== Protein adenylyltransferase SelO-1, mitochondrial (selenoo1), Danio rerio [Q1LVN8] ==

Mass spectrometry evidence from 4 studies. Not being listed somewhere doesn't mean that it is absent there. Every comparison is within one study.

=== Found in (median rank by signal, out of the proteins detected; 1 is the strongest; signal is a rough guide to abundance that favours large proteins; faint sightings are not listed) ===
• liver  rank 2600 of 5200 (1 study)
• sperm  rank 2900 of 4700 (1 study)
• embryo  rank 3500 of 5700 (2 studies, 1900 to 5100)